## Ixodes ricinus nymph midgut four weeks versus fourteen days after detachment

After detaching from the host, engorged Ixodes ricinus nymphs digest their blood meal over several weeks inside midgut cells while preparing to moult into adults. This comparison contrasts midguts collected four weeks after detachment with those collected fourteen days after detachment. Many protein names are putative, derived from tick transcriptome sequences.

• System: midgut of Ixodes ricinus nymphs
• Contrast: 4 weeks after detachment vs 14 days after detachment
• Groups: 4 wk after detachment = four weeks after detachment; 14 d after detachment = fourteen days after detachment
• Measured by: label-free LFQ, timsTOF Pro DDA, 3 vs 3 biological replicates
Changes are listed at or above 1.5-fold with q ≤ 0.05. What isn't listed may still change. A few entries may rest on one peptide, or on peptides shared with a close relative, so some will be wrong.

Of 501 proteins compared, 15 were higher and 9 lower in “4 wk after detachment” than in “14 d after detachment”.

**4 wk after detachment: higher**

| Gene or accession | Name | Fold change | Same direction in |
| --- | --- | --- | --- |
| V5GJN1 | Putative vitellogenin-2 | 9.9× | 3/3 |
| JAP70141.1 | hypothetical protein | 4.4× | 3/3 |
| seqSigP-1042634 | putative cathepsin d2 - signalP detected SAMPLES: mean_LFQ_FF_n-17, mean_LFQ_14AD_n-19, mean_LFQ_4wAD_n-21 | 4.1× | 3/3 |
| seqSigP-927432 | putative vitellogenin-b - signalP detected SAMPLES: mean_LFQ_14AD_n-17, mean_LFQ_4wAD_n-20 | 3.5× | 3/3 |
| Irseq_666776 | putative glutathione s-transferase SAMPLES: mean_LFQ_UF_n-20, mean_LFQ_FF_n-17, mean_LFQ_14AD_n-19, mean_LFQ_4wAD_n-20 | 2.5× | 3/3 |
| JAB75895.1 | putative heparan sulfate proteoglycan 2, partial | 2.5× | 3/3 |
| seqSigP-1056692 | putative vitellogenin-1 - signalP detected SAMPLES: mean_LFQ_UF_n-19, mean_LFQ_FF_n-21, mean_LFQ_14AD_n-22, mean_LFQ_4wAD_n-23 | 2× | 3/3 |

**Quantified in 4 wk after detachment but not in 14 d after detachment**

| Id | Protein | Replicates detected |
| --- | --- | --- |
| A0A0K8RJB4 | Putative secreted protein | 3/3 |
| Irseq_916021 | Conserved secreted protein precursor - GPI anchored SAMPLES: mean_LFQ_4wAD_n-20 | 3/3 |
| V5HQC3 | Putative myosin regulatory light chain ef-hand protein superfamily | 3/3 |
| V5HIV1 | Putative reticulocalbin calumenin dna supercoiling factor | 3/3 |
| JAB79015.1 | putative muscle-specific protein | 3/3 |
| V5H340 | Putative vitellogenin-1 | 3/3 |
| V5ICT0 | Phospholipase B-like | 3/3 |
| Irseq_837562 | putative rna-binding protein fusilli - probable fragment SAMPLES: mean_LFQ_UF_n-19, mean_LFQ_2D_n-20, mean_LFQ_FF_n-19, mean_LFQ_4wAD_n-18 | 3/3 |

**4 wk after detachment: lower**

| Gene or accession | Name | Fold change | Same direction in |
| --- | --- | --- | --- |
| JAP70493.1 | putative peritrophic membrane chitin binding protein | 5.9× | 3/3 |
| JAB75804.1 | putative animal-type fatty acid synthase | 2.7× | 3/3 |
| JAP68999.1 | putative 60 kda heat shock protein mitochondrial, partial | 2.3× | 3/3 |
| A0A147BMG4 | Putative antigen b membrane protein | 2× | 3/3 |

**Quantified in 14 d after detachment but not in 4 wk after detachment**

| Id | Description | Replicates detected |
| --- | --- | --- |
| V5HIB0 | Putative peritrophic membrane chitin binding protein | 3/3 |
| A0A131Y2M3 | Putative trypsin | 3/3 |
| JAB77794.1 | putative xaa-pro dipeptidase | 3/3 |
| V5IJI8 | Putative rab7 member ras oncoprotein family | 3/3 |
| seqSigP-949932 | putative mucin - signalP detected SAMPLES: mean_LFQ_2D_n-25, mean_LFQ_FF_n-24, mean_LFQ_14AD_n-18 | 3/3 |

Several vitellogenin-like proteins increase at four weeks or are detected then but not at fourteen days, led by vitellogenin-2 at about 10-fold, and a cathepsin D2 aspartic peptidase rises 4-fold. Peritrophic membrane chitin-binding proteins, a trypsin and a fatty acid synthase are lower or not detected at the later time. Relatively few proteins, 25 of 501 tested, pass the test for a difference between these two post-feeding stages.